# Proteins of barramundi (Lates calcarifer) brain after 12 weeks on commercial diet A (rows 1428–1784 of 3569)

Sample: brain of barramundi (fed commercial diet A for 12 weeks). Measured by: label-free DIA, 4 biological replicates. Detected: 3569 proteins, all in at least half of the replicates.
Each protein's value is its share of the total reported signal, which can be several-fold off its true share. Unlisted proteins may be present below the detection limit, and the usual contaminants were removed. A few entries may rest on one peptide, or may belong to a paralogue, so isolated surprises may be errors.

necap1 (Adaptin ear-binding coat-associated protein 1 (NECAP endocytosis-associated protein 1)): 52 ppm; GGACT (Gamma-glutamylaminecyclotransferase (EC 4.3.2.8)): 52 ppm; COMTD1 (Catechol O-methyltransferase domain-containing protein 1 (Catechol-O-methyltransferase domain containing 1)): 52 ppm; A0A4W6DY22 (Ubiquitin-like domain-containing protein): 52 ppm; STXBP3 (Syntaxin-binding protein 3): 52 ppm; NDUFB9 (NADH dehydrogenase [ubiquinone] 1 beta subcomplex subunit 9 (Complex I-B22) (NADH-ubiquinone oxidoreductase B22 subunit)): 51 ppm; LOC108887365 (UPF0687 protein C20orf27 homolog): 51 ppm; COQ8B (Atypical kinase COQ8B, mitochondrial isoform X1 (Coenzyme Q8B)): 51 ppm; STX4 (Syntaxin 4): 51 ppm; DLG4 (Discs large MAGUK scaffold protein 4): 51 ppm; SLC4A8 (Anion exchange protein): 51 ppm; emb (Embigin): 51 ppm; dusp3a (Dual specificity protein phosphatase (EC 3.1.3.16) (EC 3.1.3.48)): 51 ppm; GAS7 (Growth arrest specific 7): 51 ppm; SV2C (Synaptic vesicle glycoprotein 2C): 51 ppm; HAGH (Hydroxyacylglutathione hydrolase, mitochondrial (EC 3.1.2.6) (Glyoxalase II)): 51 ppm; PSMD3 (Proteasome 26S subunit, non-ATPase 3): 51 ppm; UROS (uroporphyrinogen-III synthase (EC 4.2.1.75) (Hydroxymethylbilane hydrolyase [cyclizing]) (Uroporphyrinogen-III cosynthase)): 51 ppm; CIAPIN1 (Anamorsin (Cytokine-induced apoptosis inhibitor 1) (Fe-S cluster assembly protein DRE2 homolog)): 51 ppm; A0A4W6BR61 (Serpin peptidase inhibitor, clade G (C1 inhibitor), member 1): 51 ppm; A0A4W6D2M4 (Plexin b2b): 50 ppm; bin2b (Bridging integrator 2b): 50 ppm; IPO5 (Importin-5 (Karyopherin (importin) beta 3)): 50 ppm; A0A4W6E624 (NADH dehydrogenase [ubiquinone] 1 beta subcomplex subunit 11, mitochondrial (Complex I-ESSS) (NADH-ubiquinone oxidoreductase ESSS subunit)): 50 ppm; TSPAN7 (Tetraspanin): 50 ppm; APOA1BP (NAD(P)H-hydrate epimerase (EC 5.1.99.6) (Apolipoprotein A-I-binding protein) (AI-BP) (NAD(P)HX epimerase)): 50 ppm.
PPT1 (Palmitoyl-protein thioesterase 1 (EC 3.1.2.22) (Palmitoyl-protein hydrolase 1)): 50 ppm; VTA1 (Vacuolar protein sorting-associated protein VTA1 homolog isoform X1 (Vesicle (multivesicular body) trafficking 1)): 50 ppm; eif3ea (Eukaryotic translation initiation factor 3 subunit E (eIF3e) (Eukaryotic translation initiation factor 3 subunit 6)): 50 ppm; EPDR1 (Mammalian ependymin-related protein 1): 50 ppm; RAP1GAP (RAP1 GTPase activating protein): 50 ppm; ppp2r5ca (Serine/threonine protein phosphatase 2A regulatory subunit): 50 ppm; ARHGEF6 (Rac/Cdc42 guanine nucleotide exchange factor 6): 50 ppm; HRAS (GTPase KRas): 50 ppm; RYR2 (Ryanodine receptor 2): 49 ppm; AP3B2 (AP-3 complex subunit beta): 49 ppm; PYGL (Alpha-1,4 glucan phosphorylase (EC 2.4.1.1)): 49 ppm; KLC1 (Kinesin light chain): 49 ppm; si:dkey-172j4.3 (Diacylglycerol kinase (DAG kinase) (EC 2.7.1.107)): 49 ppm; HAAO (3-hydroxyanthranilate 3,4-dioxygenase (EC 1.13.11.6) (3-hydroxyanthranilate oxygenase) (3-HAO) (3-hydroxyanthranilic acid dioxygenase) (HAD)): 49 ppm; DYNC1LI2 (Dynein light intermediate chain): 49 ppm; SLC16A3 (Solute carrier family 16 member 3b): 49 ppm; VCL (Vinculin (Metavinculin)): 49 ppm; WDR11 (WD repeat domain 11): 49 ppm; GABARAPL2 (GABA type A receptor associated protein like 2): 49 ppm; DNAJC11 (DnaJ heat shock protein family (Hsp40) member C11): 49 ppm; A0A4W6BXA2 (Uncharacterized protein): 49 ppm; A0A4W6F115 (Sodium/potassium-transporting ATPase subunit alpha): 49 ppm; pdlim2 (PDZ and LIM domain protein 2): 49 ppm; NDUFA12 (NADH dehydrogenase [ubiquinone] 1 alpha subcomplex subunit 12): 49 ppm; PCBD1 (Pterin-4-alpha-carbinolamine dehydratase): 49 ppm; A0A4W6C5I0 (Betaine-homocysteine methyltransferase): 49 ppm.
ENTPD2 (Ectonucleoside triphosphate diphosphohydrolase 2): 49 ppm; RABGGTB (Geranylgeranyl transferase type-2 subunit beta (EC 2.5.1.60)): 49 ppm; NIPSNAP3A (Nipsnap homolog 3A (C. elegans) (Protein NipSnap homolog 3A isoform X1)): 48 ppm; CNDP2 (Cytosolic non-specific dipeptidase (EC 3.4.13.18) (CNDP dipeptidase 2) (Threonyl dipeptidase)): 48 ppm; PPP3R1 (Calcineurin subunit B type 1 (Protein phosphatase 3, regulatory subunit B, alpha a)): 48 ppm; UGGT1 (UDP-glucose glycoprotein glucosyltransferase 1): 48 ppm; RPS6KA1 (Ribosomal protein S6 kinase (EC 2.7.11.1)): 48 ppm; ND1 (NADH-ubiquinone oxidoreductase chain 1 (EC 7.1.1.2)): 48 ppm; A0A4W6G2Z5 (Regulator of microtubule dynamics protein 1 (Protein FAM82B)): 48 ppm; LOC108875185 (Glycine cleavage system H protein): 48 ppm; LOC108895244 (RNA helicase (EC 3.6.4.13)): 48 ppm; GET3 (ATPase GET3 (Guided entry of tail-anchored proteins factor 3, ATPase)): 48 ppm; PDK1 (Protein-serine/threonine kinase (EC 2.7.11.-)): 48 ppm; MRI1 (Methylthioribose-1-phosphate isomerase): 48 ppm; HBS1L (HBS1-like protein): 48 ppm; UQCR10 (Complex III subunit 9): 48 ppm; RPS17 (Small ribosomal subunit protein eS17 (40S ribosomal protein S17)): 48 ppm; SGTB (Small glutamine rich tetratricopeptide repeat co-chaperone beta (Small glutamine-rich tetratricopeptide repeat-containing protein beta)): 48 ppm; A0A4W6E3S9 (SRCR domain-containing protein): 48 ppm; FNTA (Protein farnesyltransferase/geranylgeranyltransferase type-1 subunit alpha): 48 ppm; PSMA4 (Proteasome subunit alpha type): 47 ppm; PAM (Peptidylglycine alpha-amidating monooxygenase): 47 ppm; LOC108875625 (Cytochrome c oxidase subunit): 47 ppm; AARSD1 (Alanyl-tRNA synthetase domain containing 1): 47 ppm; GPT (alanine transaminase (EC 2.6.1.2)): 47 ppm; A0A4W6FYT9 (Kinesin family member 21A): 47 ppm.
SERPIND1 (Serpin peptidase inhibitor, clade D (heparin cofactor), member 1): 47 ppm; A0A4W6FBA3 (calcium/calmodulin-dependent protein kinase (EC 2.7.11.17)): 47 ppm; nat14 (Probable N-acetyltransferase 14): 47 ppm; STAM (Signal transducing adapter molecule 1 (Signal transducing adaptor molecule (SH3 domain and ITAM motif) 1)): 47 ppm; EIF2B3 (Translation initiation factor eIF2B subunit gamma (eIF2B GDP-GTP exchange factor subunit gamma)): 47 ppm; SEC22B (SEC22 homolog B, vesicle trafficking protein b): 47 ppm; TMT1A (Methyltransferase like 7A): 47 ppm; S100B (Protein S100-B (S100 calcium binding protein, beta (neural))): 47 ppm; A0A4W6FJR2 (Galectin): 46 ppm; FGG (Fibrinogen gamma chain): 46 ppm; slc25a24 (Solute carrier family 25 member 24): 46 ppm; A0A4W6E3S6 (Anion exchange protein): 46 ppm; DBT (Dihydrolipoamide acetyltransferase component of pyruvate dehydrogenase complex (EC 2.3.1.-)): 46 ppm; SEC13 (Protein SEC13 homolog): 46 ppm; FRMD4A (FERM domain containing 4A): 46 ppm; CHN1 (Chimaerin (Chimerin)): 46 ppm; DENR (Density-regulated protein): 46 ppm; EIF3F (Eukaryotic translation initiation factor 3 subunit F (eIF3f) (Eukaryotic translation initiation factor 3 subunit 5)): 46 ppm; HAPLN2 (Hyaluronan and proteoglycan link protein 2): 46 ppm; PSMD13 (26S proteasome non-ATPase regulatory subunit 13): 46 ppm; UBQLN4 (Ubiquilin 4): 46 ppm; PLD1 (Phospholipase (EC 3.1.4.4)): 46 ppm; NAPB (NSF attachment protein beta): 46 ppm; A0A4W6DUH2 (Ig-like domain-containing protein): 46 ppm; VAT1L (Synaptic vesicle membrane protein VAT-1 homolog-like (Vesicle amine transport 1-like)): 45 ppm; PRPSAP1 (Phosphoribosyl pyrophosphate synthase-associated protein 1 isoform X1 (Phosphoribosyl pyrophosphate synthetase-associated protein 1)): 45 ppm.
COPB1 (Coatomer subunit beta (Beta-coat protein)): 45 ppm; c5 (Complement C5): 45 ppm; DDX1 (ATP-dependent RNA helicase (EC 3.6.4.13)): 45 ppm; STOML2 (Stomatin (EPB72)-like 2): 45 ppm; NMT2 (Glycylpeptide N-tetradecanoyltransferase (EC 2.3.1.97)): 44 ppm; MTURN (Maturin): 44 ppm; EPHB3 (Ephrin type-B receptor 3 (EC 2.7.10.1)): 44 ppm; CTH (Cystathionine gamma-lyase (EC 4.4.1.1) (EC 4.4.1.2) (Cysteine desulfhydrase) (Cysteine-protein sulfhydrase) (Gamma-cystathionase) (Homocysteine desulfhydrase)): 44 ppm; RNF141 (RING finger protein 141): 44 ppm; RPL24 (Large ribosomal subunit protein eL24 (60S ribosomal protein L24)): 44 ppm; CUTA (CutA divalent cation tolerance homolog): 44 ppm; LOC108892168 (Pentraxin family member): 44 ppm; CNTN1 (Contactin 1b): 44 ppm; NOMO1 (NODAL modulator 1): 44 ppm; zgc:113337 (OX-2 membrane glycoprotein (Zgc:113337)): 44 ppm; HINT3 (Adenosine 5'-monophosphoramidase HINT3 (Histidine triad nucleotide-binding protein 3)): 44 ppm; GMPS (GMP synthase (glutamine-hydrolyzing) (EC 6.3.5.2) (Glutamine amidotransferase)): 44 ppm; RAB39B (RAB39B, member RAS oncogene family (Ras-related protein Rab-39B)): 44 ppm; HNRNPM (Heterogeneous nuclear ribonucleoprotein M): 44 ppm; ITFG1 (Integrin alpha FG-GAP repeat containing 1): 44 ppm; SCAMP3 (Secretory carrier-associated membrane protein (Secretory carrier membrane protein)): 43 ppm; PSMD6 (26S proteasome non-ATPase regulatory subunit 6): 43 ppm; CLIC1 (Chloride intracellular channel protein): 43 ppm; LTA4H (Leukotriene A(4) hydrolase (LTA-4 hydrolase) (EC 3.3.2.6)): 43 ppm; LOC108892659 (Protein transport protein SEC23): 43 ppm; SLC32A1 (Vesicular inhibitory amino acid transporter (Solute carrier family 32 member 1) (Vesicular GABA transporter)): 43 ppm.
ELMO1 (Engulfment and cell motility 1 (ced-12 homolog, C. elegans)): 43 ppm; INPP4A (phosphatidylinositol-3,4-bisphosphate 4-phosphatase (EC 3.1.3.66)): 43 ppm; VARS1 (Valine--tRNA ligase (EC 6.1.1.9) (Valyl-tRNA synthetase)): 43 ppm; FKBP3 (peptidylprolyl isomerase (EC 5.2.1.8)): 43 ppm; GBE1 (1,4-alpha-glucan branching enzyme (EC 2.4.1.18)): 43 ppm; HP1BP3 (Heterochromatin protein 1-binding protein 3): 43 ppm; PDCD5 (Programmed cell death 5 (Programmed cell death protein 5)): 43 ppm; EPS8L2 (EPS8 like 2 (Epidermal growth factor receptor kinase substrate 8-like protein 2 isoform X1)): 43 ppm; ENSA (Alpha-endosulfine): 42 ppm; CARM1 (Histone-arginine methyltransferase CARM1 (EC 2.1.1.319) (Coactivator-associated arginine methyltransferase 1) (Protein arginine N-methyltransferase 4)): 42 ppm; TMX1 (Thioredoxin-related transmembrane protein 1): 42 ppm; NUDT3 (diphosphoinositol-polyphosphate diphosphatase (EC 3.6.1.52)): 42 ppm; TMX2 (Thioredoxin-related transmembrane protein 2-B (Thioredoxin-related transmembrane protein 2b)): 42 ppm; A0A4W6DWY7 (H15 domain-containing protein): 42 ppm; ARF6 (ADP-ribosylation factor 6a): 42 ppm; STRAP (Serine-threonine kinase receptor-associated protein): 42 ppm; VPS18 (Vacuolar protein sorting-associated protein 18 homolog): 42 ppm; PA2G4 (Proliferation-associated 2G4, a): 42 ppm; ATAD3A (ATPase family AAA domain containing 3A): 42 ppm; ACOT13 (Acyl-CoA thioesterase 13): 42 ppm; VPS26A (VPS26, retromer complex component A): 42 ppm; SWAP70 (Switching B cell complex subunit SWAP70b): 42 ppm; EHHADH (Peroxisomal bifunctional enzyme (EC 1.1.1.35) (EC 4.2.1.17) (EC 5.3.3.8) (Multifunctional enzyme 1)): 42 ppm; VAC14 (Vac14 homolog (S. cerevisiae)): 42 ppm; TGFBI (Transforming growth factor-beta-induced protein ig-h3): 41 ppm; TPD52 (Tumor protein D52): 41 ppm.
A0A4W6CIU6 (Fibronectin type-III domain-containing protein): 41 ppm; STAT1 (Signal transducer and activator of transcription): 41 ppm; A0A4W6C9Y3 (Contactin associated protein like 2b): 41 ppm; A0A4W6C5K5 (Laminin, gamma 1): 41 ppm; A0A4W6DI30 (Striatin, calmodulin binding protein): 41 ppm; UROC1 (Protein transport protein SEC61 subunit alpha (Protein transport protein Sec61 subunit alpha)): 41 ppm; RCAN3 (Regulator of calcineurin 3): 41 ppm; SH3GLB2 (Endophilin-B1 (SH3 domain-containing GRB2-like protein B1)): 41 ppm; PPFIA2 (Liprin-alpha-2 isoform X2 (PTPRF interacting protein alpha 2)): 41 ppm; HEXB (Beta-hexosaminidase (EC 3.2.1.52)): 41 ppm; TPD52L2 (Tpd52 like 2b): 41 ppm; ACBD6 (Acyl-CoA-binding domain-containing protein 6): 40 ppm; GRIA1 (Glutamate receptor, ionotropic, AMPA 1a): 40 ppm; NLGN2 (Neuroligin 2a (Neuroligin-2a isoform X2)): 40 ppm; DNAJA2 (DnaJ heat shock protein family (Hsp40) member A2): 40 ppm; A0A4W6EK78 (Protein phosphatase, Mg2+/Mn2+ dependent, 1Bb): 40 ppm; nap1l4a (Nucleosome assembly protein 1-like 4a): 40 ppm; TAGLN (Transgelin): 40 ppm; A0A4W6E5Y2 (Carboxylic ester hydrolase (EC 3.1.1.-)): 40 ppm; ptprz1b (protein-tyrosine-phosphatase (EC 3.1.3.48)): 40 ppm; BCAS3 (BCAS3 microtubule associated cell migration factor): 40 ppm; PLXNA1 (Plexin A1): 40 ppm; ACTR10 (Actin related protein 10): 40 ppm; TOMM40 (Mitochondrial import receptor subunit TOM40 homolog (Translocase of outer mitochondrial membrane 40 homolog (yeast))): 39 ppm; FAM120C (Family with sequence similarity 120C): 39 ppm; A0A4W6C547 (Secretory carrier-associated membrane protein (Secretory carrier membrane protein)): 39 ppm.
A0A4W6BJB7 (SUEL-type lectin domain-containing protein): 39 ppm; arr3a (Arrestin-C (Cone arrestin)): 39 ppm; A0A4W6EZ92 (Ig-like domain-containing protein): 39 ppm; PDIA4 (Protein disulfide-isomerase A4 (EC 5.3.4.1)): 39 ppm; A0A4W6G5Q7 (Cadherin-1): 39 ppm; A0A4W6FV31 (Eukaryotic translation initiation factor 5A (eIF-5A)): 39 ppm; igbp1 (Immunoglobulin (CD79A) binding protein 1): 39 ppm; LOC108880201 (non-specific serine/threonine protein kinase (EC 2.7.11.1)): 39 ppm; DCAF7 (DDB1 and CUL4 associated factor 7 (DDB1- and CUL4-associated factor 7)): 39 ppm; ACOT9 (Acyl-CoA thioesterase 9, tandem duplicate 2): 39 ppm; acyp1 (Acylphosphatase (EC 3.6.1.7)): 39 ppm; zgc:153867 (Myosin light polypeptide 6 isoform X3 (Zgc:153867)): 39 ppm; TTC7B (Tetratricopeptide repeat domain 7B (Tetratricopeptide repeat protein 7B isoform X2)): 39 ppm; FAM131B (Family with sequence similarity 131 member B): 39 ppm; RNLS (Renalase, FAD-dependent amine oxidase): 39 ppm; soul4 (Heme-binding protein soul4): 39 ppm; BSN (Bassoon presynaptic cytomatrix protein): 39 ppm; ATG7 (Autophagy related 7): 39 ppm; R4MXE6 (Fatty acid-binding protein 2b): 39 ppm; LOC108899892 (Putative monooxygenase p33MONOX): 39 ppm; U2AF2 (Splicing factor U2AF subunit (U2 snRNP auxiliary factor large subunit)): 38 ppm; HDLBP (Vigilin): 38 ppm; LOC108899529 (Protein rapunzel (Rapunzel 6)): 38 ppm; NAGK (N-acetyl-D-glucosamine kinase (EC 2.7.1.59) (GlcNAc kinase)): 38 ppm; CMBL (Carboxymethylenebutenolidase homolog): 38 ppm; PICALM (Phosphatidylinositol binding clathrin assembly protein b): 38 ppm.
ddx3xb (RNA helicase (EC 3.6.4.13)): 38 ppm; EPB41L3 (Erythrocyte membrane protein band 4.1-like 3a): 38 ppm; A0A4W6G9X9 (Protocadherin 7a): 38 ppm; RIC8A (Synembryn (Protein Ric-8)): 38 ppm; ARMC6 (Armadillo repeat containing 6 (Armadillo repeat-containing protein 6)): 38 ppm; PTER (N-acetyltaurine hydrolase (Phosphotriesterase-related protein)): 38 ppm; GMPPB (mannose-1-phosphate guanylyltransferase (EC 2.7.7.13)): 38 ppm; NCEH1 (Neutral cholesterol ester hydrolase 1 (EC 3.1.1.71) (Acetylalkylglycerol acetylhydrolase) (Arylacetamide deacetylase-like 1)): 38 ppm; A0A4W6FPT4 (Aldehyde dehydrogenase 9 family, member A1b): 38 ppm; PSMD11 (Proteasome 26S subunit, non-ATPase 11): 38 ppm; A0A4W6CA24 (O-GlcNAcase like): 38 ppm; CD226 (CD226 antigen isoform X1 (CD226 molecule)): 38 ppm; hmgb1b (High mobility group box 1b (High mobility group protein B1b)): 38 ppm; ANKRD13D (Ankyrin repeat domain 13D): 38 ppm; PLTP (Phospholipid transfer protein): 38 ppm; SIRT2 (NAD-dependent protein deacetylase (EC 2.3.1.286)): 37 ppm; TGM1 (Protein-glutamine gamma-glutamyltransferase K (EC 2.3.2.13) (Epidermal TGase) (Transglutaminase K) (Transglutaminase-1)): 37 ppm; COPS3 (COP9 signalosome complex subunit 3): 37 ppm; SLC4A7 (Anion exchange protein): 37 ppm; ATP8A1 (Phospholipid-transporting ATPase (EC 7.6.2.1)): 37 ppm; IARS2 (isoleucine--tRNA ligase (EC 6.1.1.5) (Isoleucyl-tRNA synthetase)): 37 ppm; MTSS2 (MTSS I-BAR domain containing 2): 37 ppm; TNNC2 (Troponin C, skeletal muscle): 37 ppm; atp5md (ATP synthase membrane subunit K, mitochondrial): 37 ppm; sumo3a (Small ubiquitin-related modifier (SUMO)): 37 ppm; PCLO (Piccolo presynaptic cytomatrix protein): 37 ppm.
A0A4W6EWS6 (Prostaglandin F2 receptor inhibitor b): 37 ppm; REV1 (DNA repair protein REV1 (EC 2.7.7.-)): 37 ppm; BRAF (non-specific serine/threonine protein kinase (EC 2.7.11.1)): 37 ppm; HNRNPUL1 (Heterogeneous nuclear ribonucleoprotein U like 1): 37 ppm; A0A4W6DZQ3 (glycogenin glucosyltransferase (EC 2.4.1.186)): 37 ppm; MOB4 (MOB family member 4, phocein (MOB-like protein phocein isoform X1)): 37 ppm; YKT6 (Synaptobrevin homolog YKT6 (YKT6 v-SNARE homolog (S. cerevisiae))): 37 ppm; CORO1B (Coronin): 37 ppm; sdcbp2 (Syndecan binding protein (syntenin) 2 (Syntenin-2)): 37 ppm; ERLIN1 (Erlin-1 (Endoplasmic reticulum lipid raft-associated protein 1)): 37 ppm; RDH11 (Retinol dehydrogenase 12): 37 ppm; TMEM14C (Transmembrane protein 14C): 37 ppm; NDUFA5 (NADH dehydrogenase [ubiquinone] 1 alpha subcomplex subunit 5 (Complex I subunit B13) (Complex I-13kD-B) (NADH-ubiquinone oxidoreductase 13 kDa-B subunit)): 37 ppm; map2k6 (mitogen-activated protein kinase kinase (EC 2.7.12.2)): 36 ppm; NDUFA13 (NADH dehydrogenase [ubiquinone] 1 alpha subcomplex subunit 13): 36 ppm; A0A4W6BQQ0 (D-dopachrome decarboxylase (EC 4.1.1.84)): 36 ppm; ADK (Adenosine kinase (AK) (EC 2.7.1.20) (Adenosine 5'-phosphotransferase)): 36 ppm; GLDC (Glycine cleavage system P protein (EC 1.4.4.2)): 36 ppm; A0A4W6DNM4 (Histone deacetylase 1 (HD1) (EC 3.5.1.98)): 36 ppm; EHD1 (EH-domain containing 1a): 36 ppm; TBC1D17 (TBC1 domain family, member 17): 36 ppm; UNC13C (Unc-13 homolog C): 36 ppm; LOC108885057 (Disco interacting protein 2 homolog C): 36 ppm; IPO9 (Importin 9): 36 ppm; ERC1 (ELKS/RAB6-interacting/CAST family member 1a): 36 ppm; PAICS (PurE domain-containing protein): 36 ppm.
PSPH (Phosphoserine phosphatase (EC 3.1.3.3) (O-phosphoserine phosphohydrolase)): 36 ppm; CAMK4 (Calcium/calmodulin-dependent protein kinase IV (Calcium/calmodulin-dependent protein kinase type IV)): 36 ppm; ACAA1 (3-ketoacyl-CoA thiolase, peroxisomal (Acetyl-CoA acyltransferase 1)): 36 ppm; A0A4W6CNC9 (Contactin associated protein like 3): 36 ppm; LOC108874424 (Fibroblast growth factor (FGF)): 36 ppm; SDK2 (Sidekick cell adhesion molecule 2): 36 ppm; GCAT (2-amino-3-ketobutyrate coenzyme A ligase, mitochondrial (Glycine C-acetyltransferase)): 36 ppm; PDS5A (PDS5 cohesin associated factor A): 36 ppm; cntn2 (Contactin-2): 36 ppm; GRIN1 (Glutamate receptor): 36 ppm; STUB1 (E3 ubiquitin-protein ligase CHIP (EC 2.3.2.27) (RING-type E3 ubiquitin transferase CHIP)): 36 ppm; KCNA2 (Potassium voltage-gated channel subfamily A member 2 (Voltage-gated potassium channel subunit Kv1.2)): 36 ppm; A0A4W6BUM2 (Transforming acidic coiled-coil-containing protein C-terminal domain-containing protein): 36 ppm; CCDC22 (Coiled-coil domain-containing protein 22): 36 ppm; A0A4W6FZF3 (Rho GTPase-activating protein 44): 36 ppm; CASKIN1 (CASK interacting protein 1): 36 ppm; A0A4W6F0Q4 (Coiled-coil domain containing 136b): 36 ppm; PCDHAC2 (Protocadherin alpha subfamily C, 2 (Protocadherin alpha-C2 isoform X1)): 36 ppm; PPP2R5E (Serine/threonine protein phosphatase 2A regulatory subunit): 36 ppm; TRMT6 (tRNA (adenine(58)-N(1))-methyltransferase non-catalytic subunit TRM6): 36 ppm; A0A4W6F7W7 (LRRNT domain-containing protein): 35 ppm; HTT (Huntingtin): 35 ppm; A0A4W6D7I5 (Nucleolin): 35 ppm; A0A4W6ESW2 (Ig-like domain-containing protein): 35 ppm; LOC108879053 (Ras-related protein Rab-11B): 35 ppm; slc6a13 (Transporter): 35 ppm.
LOC108900619 (Adrenodoxin): 35 ppm; A0A4W6FY07 (hexokinase (EC 2.7.1.1)): 35 ppm; MRPL51 (Mitochondrial ribosomal protein L51): 35 ppm; PRELP (Prolargin (Proline and arginine rich end leucine rich repeat protein)): 35 ppm; ARFGAP1 (ADP-ribosylation factor GTPase activating protein 1): 35 ppm; NLGN3 (Neuroligin 3a): 35 ppm; FXN (Frataxin, mitochondrial (EC 1.16.3.1)): 35 ppm; A0A4W6D6H1 (Ig-like domain-containing protein): 35 ppm; ANKMY2 (Ankyrin repeat and MYND domain containing 2a (Ankyrin repeat and MYND domain-containing protein 2a)): 35 ppm; ELAVL4 (ELAV-like protein): 35 ppm; DRG2 (Developmentally regulated GTP binding protein 2): 35 ppm; ATG3 (Ubiquitin-like-conjugating enzyme ATG3 (Autophagy-related protein 3)): 35 ppm; map2k4b (mitogen-activated protein kinase kinase (EC 2.7.12.2)): 35 ppm; ANXA4 (Annexin): 35 ppm; LIN7B (Protein lin-7 homolog): 35 ppm; A0A4W6DPC9 (Leucine-rich pentatricopeptide repeat containing): 34 ppm; PSMA2 (Proteasome subunit alpha type): 34 ppm; A0A4W6CKX7 (Ubiquinol-cytochrome c reductase, complex III subunit XI): 34 ppm; KPNA4 (Importin subunit alpha): 34 ppm; DCN (Decorin): 34 ppm; LOC108872694 (Heterogeneous nuclear ribonucleoprotein L2): 34 ppm; GPX4 (Glutathione peroxidase): 34 ppm; A0A4W6CAZ8 (Calcium regulated heat stable protein 1): 34 ppm; mettl26 (Methyltransferase-like 26): 34 ppm; AKR1A1 (alcohol dehydrogenase (NADP(+)) (EC 1.1.1.2) (S-nitroso-CoA reductase)): 34 ppm; NAPA (N-ethylmaleimide-sensitive factor attachment protein, alpha b): 34 ppm.
CORO1C (Coronin): 34 ppm; PAK3 (non-specific serine/threonine protein kinase (EC 2.7.11.1)): 34 ppm; FUNDC1 (FUN14 domain containing 1): 34 ppm; CACNG8 (Calcium channel, voltage-dependent, gamma subunit 8a): 34 ppm; BOLA1 (BolA family member 1 (BolA-like protein 1)): 34 ppm; PITPNM3 (PITPNM family member 3): 34 ppm; THOP1 (Thimet oligopeptidase (Thimet oligopeptidase isoform X1) (Thimet oligopeptidase isoform X2)): 34 ppm; TARDBP (TAR DNA-binding protein 43): 34 ppm; CLASP1 (Cytoplasmic linker associated protein 1a): 34 ppm; XPNPEP1 (X-prolyl aminopeptidase (aminopeptidase P) 1, soluble (Xaa-Pro aminopeptidase 1 isoform X2)): 34 ppm; MYO1D (Myosin ID): 34 ppm; A0A4W6FL62 (Ataxin 10): 34 ppm; RPS15 (Small ribosomal subunit protein uS19 (40S ribosomal protein S15)): 34 ppm; scp2b (Sterol carrier protein 2b): 33 ppm; DNAJC7 (DnaJ (Hsp40) homolog, subfamily C, member 7 (DnaJ homolog subfamily C member 7)): 33 ppm; ADAM23 (ADAM metallopeptidase domain 23 (Disintegrin and metalloproteinase domain-containing protein 23 isoform X2)): 33 ppm; SERPINB1 (Serpin peptidase inhibitor, clade B (ovalbumin), member 1): 33 ppm; TXNRD3 (thioredoxin-disulfide reductase (EC 1.8.1.9)): 33 ppm; SLC20A2 (Phosphate transporter): 33 ppm; FKBP2 (peptidylprolyl isomerase (EC 5.2.1.8)): 33 ppm; GPS1 (COP9 signalosome complex subunit 1 (G protein pathway suppressor 1)): 33 ppm; plcb1l (1-phosphatidylinositol 4,5-bisphosphate phosphodiesterase (EC 3.1.4.11)): 33 ppm; RAB14 (Ras-related protein Rab-14 (EC 3.6.5.2)): 33 ppm; DNAJB13 (DnaJ heat shock protein family (Hsp40) member B13 (DnaJ homolog subfamily B member 13)): 33 ppm; A0A4W6DHQ5 (Angiotensin-converting enzyme (EC 3.4.-.-)): 33 ppm; NTRK2 (Tyrosine-protein kinase receptor (EC 2.7.10.1)): 33 ppm.
DDOST (Dolichyl-diphosphooligosaccharide--protein glycosyltransferase 48 kDa subunit (Oligosaccharyl transferase 48 kDa subunit)): 33 ppm; ALAD (Delta-aminolevulinic acid dehydratase (EC 4.2.1.24)): 33 ppm; TARS1 (threonine--tRNA ligase (EC 6.1.1.3) (Threonyl-tRNA synthetase)): 33 ppm; A0A4W6EH42 (Protein phosphatase, Mg2+/Mn2+ dependent, 1J): 33 ppm; COPS7A (COP9 constitutive photomorphogenic homolog subunit 7A): 33 ppm; VPS45 (Vacuolar protein sorting 45 homolog): 33 ppm; MAP4K3 (Mitogen-activated protein kinase kinase kinase kinase (EC 2.7.11.1)): 33 ppm; ME2 (Malic enzyme): 33 ppm; ITIH2 (Inter-alpha-trypsin inhibitor heavy chain 2): 33 ppm; plin3 (Perilipin): 33 ppm; rps19 (Small ribosomal subunit protein eS19 (40S ribosomal protein S19)): 33 ppm; UBXN6 (UBX domain protein 6 (UBX domain-containing protein 6)): 33 ppm; MARK4 (non-specific serine/threonine protein kinase (EC 2.7.11.1)): 32 ppm; cntnap1 (Contactin-associated protein 1): 32 ppm; RPL23 (Large ribosomal subunit protein uL14 (60S ribosomal protein L23)): 32 ppm; TSN (Translin (Component 3 of promoter of RISC)): 32 ppm; SLC22A23 (Solute carrier family 22 member 23): 32 ppm; SEC31B (SEC31 homolog B, COPII coat complex component): 32 ppm; ITPR2 (Inositol 1,4,5-trisphosphate receptor): 32 ppm.